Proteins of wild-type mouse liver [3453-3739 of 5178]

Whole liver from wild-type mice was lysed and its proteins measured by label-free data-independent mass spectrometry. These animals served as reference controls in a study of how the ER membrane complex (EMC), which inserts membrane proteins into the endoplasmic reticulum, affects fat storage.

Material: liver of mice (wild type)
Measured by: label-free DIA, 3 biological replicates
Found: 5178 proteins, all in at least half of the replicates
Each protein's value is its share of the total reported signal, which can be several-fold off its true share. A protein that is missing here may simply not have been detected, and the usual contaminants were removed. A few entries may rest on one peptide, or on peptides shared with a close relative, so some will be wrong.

rank	gene	protein_id	amount (ppm)
3453	C5	P06684	9.5
3454	Fcho2	Q3UQN2	9.5
3455	Pelp1	Q9DBD5	9.5
3456	Tlcd2	Q8VC26	9.5
3457	Txndc9	Q9CQ79	9.5
3458	Tigar	Q8BZA9	9.5
3459	Pltp	P55065	9.5
3460	Trmt10c	Q3UFY8	9.5
3461	Sidt2	Q8CIF6	9.5
3462	Srrm2	Q8BTI8	9.5
3463	Arhgef1	Q61210	9.5
3464	Map1s	Q8C052	9.5
3465	Spg7	Q3ULF4	9.5
3466	Ogt	Q8CGY8	9.5
3467	Col4a1	P02463	9.5
3468	Irgq	Q8VIM9	9.5
3469	Lyve1	Q8BHC0	9.4
3470	Ahsa2	Q8N9S3	9.4
3471	Ik	Q9Z1M8	9.4
3472	Prpf31	Q8CCF0	9.4
3473	Sdc4	O35988	9.4
3474	Stub1	Q9WUD1	9.4
3475	Stk38	Q91VJ4	9.4
3476	F10	O88947	9.4
3477	Lgals3	P16110	9.4
3478	Zyx	Q62523	9.4
3479	Svil	Q8K4L3	9.4
3480	P2rx4	Q9JJX6	9.4
3481	Tap2	P36371	9.4
3482	Dis3l2	Q8CI75	9.3
3483	Psip1	Q99JF8	9.3
3484	Supt5h	O55201	9.3
3485	Arl2	Q9D0J4	9.3
3486	Thumpd1	Q99J36	9.3
3487	Rbmx	Q9WV02	9.3
3488	Tfrc	Q62351	9.3
3489	Chid1	Q922Q9	9.3
3490	C1s1	Q8CG14	9.3
3491	Wdr12	Q9JJA4	9.2
3492	Nfix/Nfia	P70257	9.2
3493	Kras	P32883	9.2
3494	Slc23a1	Q9Z2J0	9.2
3495	Bles03	Q8VD62	9.2
3496	Trmu	Q9DAT5	9.2
3497	Mfsd3	Q5U419	9.2
3498	Lrrfip1/Lrrfip2	Q3UZ39	9.2
3499	Rab17	P35292	9.2
3500	Hk1	P17710	9.2
3501	Gigyf2	Q6Y7W8	9.2
3502	Nisch	Q80TM9	9.2
3503	Abcd2	Q61285	9.2
3504	Cd163	Q2VLH6	9.2
3505	Galnt2	Q6PB93	9.1
3506	Pts	Q9R1Z7	9.1
3507	Pigu	Q8K358	9.1
3508	Slc17a2	Q5SZA1	9.1
3509	Septin5	Q9Z2Q6	9.1
3510	Fam114a1	Q9D281	9.1
3511	Kif21a	Q9QXL2	9.1
3512	Alg11	Q3TZM9	9.1
3513	Vps18	Q8R307	9.1
3514	Bcl2l1	Q64373	9.1
3515	Dpysl3	Q62188	9.1
3516	Cln5	Q3UMW8	9.1
3517	Cog6	Q8R3I3	9
3518	Ighv1-62-3/Ighv1-72	P01754	9
3519	Ckap5	A2AGT5	9
3520	Wipi2	Q80W47	9
3521	Unc119b	Q8C4B4	9
3522	Trip4	Q9QXN3	9
3523	Isyna1	Q9JHU9	9
3524	Gde1	Q9JL56	9
3525	Brox	Q8K2Q7	9
3526	Dars2	Q8BIP0	9
3527	Mgat2	Q921V5	8.9
3528	C9	P06683	8.9
3529	Aars2	Q14CH7	8.9
3530	Tbc1d9b	Q5SVR0	8.9
3531	Tmx4	Q8C0L0	8.9
3532	Wdr43	Q6ZQL4	8.9
3533	Lgalsl	Q8VED9	8.9
3534	Smarce1	O54941	8.8
3535	Smap	Q9R0P4	8.8
3536	Mrpl54	Q9CPW3	8.8
3537	Cpsf1	Q9EPU4	8.8
3538	Ascc2	Q91WR3	8.8
3539	Pdcl3	Q8BVF2	8.8
3540	Siglec1	Q62230	8.8
3541	Dtymk	P97930	8.8
3542	Nop2	Q922K7	8.8
3543	Rab8b	P61028	8.7
3544	Ube2f	Q9CY34	8.7
3545	Nherf2	Q9JHL1	8.7
3546	Hspa14	Q99M31	8.7
3547	Wdr48	Q8BH57	8.7
3548	Tagln	P37804	8.7
3549	Mpdz	Q8VBX6	8.7
3550	Tatdn1	Q6P8M1	8.7
3551	Mcam	Q8R2Y2	8.7
3552	Ank3	G5E8K5	8.6
3553	Rwdd4	Q9CPR1	8.6
3554	Wdr18	Q4VBE8	8.6
3555	Mrpl20	Q9CQL4	8.6
3556	Prrc2c	Q3TLH4	8.6
3557	Mon2	Q80TL7	8.6
3558	Lyar	Q08288	8.6
3559	Ca1	P13634	8.6
3560	Pnpla6	Q3TRM4	8.5
3561	Ptp4a2/Ptp4a1	O70274	8.5
3562	Rpp25l	Q99JH1	8.5
3563	Get4	Q9D1H7	8.5
3564	Clec3b	P43025	8.5
3565	Ehd2/Ehd1	Q8BH64	8.5
3566	Asns	Q61024	8.5
3567	Aif1	O70200	8.5
3568	Rras2	P62071	8.5
3569	Yy1	Q00899	8.5
3570	Polr2a	P08775	8.5
3571	Ascc3	E9PZJ8	8.5
3572	Nucb2	P81117	8.5
3573	Mapkapk2	P49138	8.5
3574	Jak1	P52332	8.4
3575	Rabl3	Q9D4V7	8.4
3576	Rnase4	Q9JJH1	8.4
3577	Rapgef4	Q9EQZ6	8.4
3578	Strn3	Q9ERG2	8.4
3579	Exoc8	Q6PGF7	8.4
3580	Commd6	Q3V4B5	8.4
3581	Fermt3	Q8K1B8	8.4
3582	Lifr	P42703	8.4
3583	Pik3r4	Q8VD65	8.4
3584	Cwf19l1	Q8CI33	8.4
3585	Mrps12	O35680	8.4
3586	Chka	O54804	8.3
3587	Tnpo2	Q99LG2	8.3
3588	Dmac1	Q9CQ00	8.3
3589	Washc5	Q8C2E7	8.3
3590	Nek9	Q8K1R7	8.3
3591	Golim4	Q8BXA1	8.3
3592	Slc47a1	Q8K0H1	8.3
3593	Pds5a	Q6A026	8.3
3594	Lancl2	Q9JJK2	8.3
3595	Tcf25	Q8R3L2	8.3
3596	Bag5	Q8CI32	8.3
3597	Bzw2	Q91VK1	8.3
3598	St3gal1	P54751	8.3
3599	Sptlc1	O35704	8.2
3600	Lyz2	P08905	8.2
3601	Chchd1	Q9CQA6	8.2
3602	Polr2h	Q923G2	8.2
3603	Sh3glb2	Q8R3V5	8.2
3604	Tssc4	Q9JHE7	8.2
3605	Trappc2	Q9CQP2	8.2
3606	Cebpa	P53566	8.2
3607	Ndufaf7	Q9CWG8	8.2
3608	Nfia	Q02780	8.2
3609	Oxr1	Q4KMM3	8.2
3610	Mtm1	Q9Z2C5	8.2
3611	Uqcc1	Q9CWU6	8.2
3612	Dcun1d4	Q8CCA0	8.2
3613	Masp1	P98064	8.2
3614	Plrg1	Q922V4	8.2
3615	Cit	P49025	8.2
3616	Lamtor2	Q9JHS3	8.2
3617	Sdr39u1	Q5M8N4	8.2
3618	Edc4	Q3UJB9	8.1
3619	Apoa2	P09813	8.1
3620	Dym	Q8CHY3	8.1
3621	Necap2	Q9D1J1	8.1
3622	Surf6	P70279	8.1
3623	Pex13	Q9D0K1	8.1
3624	Cpb2	Q9JHH6	8.1
3625	Septin8	Q8CHH9	8.1
3626	Ciao3	Q7TMW6	8.1
3627	Rimoc1	Q8BR90	8.1
3628	Cavin1	O54724	8.1
3629	Ddx47	Q9CWX9	8.1
3630	Cog5	Q8C0L8	8.1
3631	Slc25a32	Q8BMG8	8.1
3632	Ralb	Q9JIW9	8
3633	Birc6	O88738	8
3634	Golga2	Q921M4	8
3635	Tgfbi	P82198	8
3636	Nt5dc1	Q8C5P5	8
3637	Erbin	Q80TH2	8
3638	P03987	P03987	8
3639	Dnajc1	Q61712	8
3640	Bcl7c	O08664	8
3641	Zfand6	Q9DCH6	8
3642	Mms19	Q9D071	8
3643	Ddx18	Q8K363	8
3644	Smpd1	Q04519	8
3645	Use1	Q9CQ56	8
3646	Washc4	Q3UMB9	8
3647	Cdc73	Q8JZM7	8
3648	Cdkn2aip	Q8BI72	8
3649	Prox1	P48437	7.9
3650	Dpf2	Q61103	7.9
3651	Gmpr2/Gmpr	Q99L27	7.9
3652	Rhbg	Q8BUX5	7.9
3653	Nup107	Q8BH74	7.9
3654	Rbm10	Q99KG3	7.9
3655	Rhod	P97348	7.9
3656	Unc45a	Q99KD5	7.9
3657	Degs1	O09005	7.9
3658	Elp1	Q7TT37	7.9
3659	Slc25a46	Q9CQS4	7.9
3660	Ankrd28	Q505D1	7.9
3661	Ublcp1	Q8BGR9	7.9
3662	H1-3	P43277	7.9
3663	Smim12	Q78RX3	7.9
3664	Lrrfip2	Q91WK0	7.8
3665	Nme6	O88425	7.8
3666	Pno1	Q9CPS7	7.8
3667	Usp7	Q6A4J8	7.8
3668	Adam23	Q9R1V7	7.8
3669	Ifi204	P0DOV2	7.8
3670	Dennd4c	A6H8H2	7.8
3671	Ormdl1	Q921I0	7.8
3672	Rpusd3	Q14AI6	7.8
3673	Strbp/Ilf3	Q91WM1	7.8
3674	Sdr42e1	Q9D665	7.8
3675	Pik3c3	Q6PF93	7.8
3676	Q9CYI0	Q9CYI0	7.7
3677	Ppp4r3a	Q6P2K6	7.7
3678	Commd5	Q8R395	7.7
3679	Wdr11	Q8K1X1	7.7
3680	Tmem43	Q9DBS1	7.7
3681	Ubqln4	Q99NB8	7.7
3682	Spart	Q8R1X6	7.7
3683	Dis3	Q9CSH3	7.7
3684	Trip12	G5E870	7.7
3685	Thumpd3	P97770	7.6
3686	Lnpk	Q7TQ95	7.6
3687	Gripap1	Q8VD04	7.6
3688	Lsg1	Q3UM18	7.6
3689	Ndrg3	Q9QYF9	7.6
3690	Polr1c	P52432	7.6
3691	Upf2	A2AT37	7.6
3692	Ormdl3/Ormdl2	Q9CPZ6	7.6
3693	Alg10b	Q3UGP8	7.6
3694	Pitpnc1	Q8K4R4	7.5
3695	Cmtm8	Q9CZR4	7.5
3696	Praf2	Q9JIG8	7.5
3697	Nt5c2	Q3V1L4	7.5
3698	Cnpy3	Q9DAU1	7.5
3699	Paxbp1	P58501	7.5
3700	Pnkp	Q9JLV6	7.5
3701	Pspc1	Q8R326	7.5
3702	Ltn1	Q6A009	7.5
3703	Sntb2	Q61235	7.5
3704	Erlec1	Q8VEH8	7.5
3705	Clns1a	Q61189	7.5
3706	Gmfg	Q9ERL7	7.5
3707	F5	O88783	7.5
3708	Ppp1r12a	Q9DBR7	7.5
3709	Wrnip1	Q91XU0	7.5
3710	Mrpl42	Q9CPV3	7.4
3711	Lyrm7	Q9DA03	7.4
3712	Zfr	O88532	7.4
3713	Eipr1	Q8K0G5	7.4
3714	Fgl1	Q71KU9	7.4
3715	Cnpy4	Q8BQ47	7.4
3716	Commd9	Q8K2Q0	7.4
3717	Polr2b	Q8CFI7	7.4
3718	Slc7a2	P18581	7.4
3719	Fscn1	Q61553	7.4
3720	Pip4k2a/Pip4k2b	O70172	7.4
3721	Syngr2	O55101	7.4
3722	Bud31	Q6PGH1	7.4
3723	Thoc2	B1AZI6	7.4
3724	Pofut1	Q91ZW2	7.4
3725	Ncald	Q91X97	7.4
3726	Trappc6b	Q9D289	7.4
3727	Cd300lg	Q1ERP8	7.3
3728	Nectin1	Q9JKF6	7.3
3729	Parp4	E9PYK3	7.3
3730	Ptpn23	Q6PB44	7.3
3731	Engase	Q8BX80	7.3
3732	Gpx3	P46412	7.3
3733	Gpc4	P51655	7.3
3734	Bad	Q61337	7.3
3735	Pbdc1	Q9D0B6	7.3
3736	Znf598	Q80YR4	7.3
3737	Q9D9H8	Q9D9H8	7.3
3738	Zpr1	Q62384	7.3
3739	Safb2	Q80YR5	7.3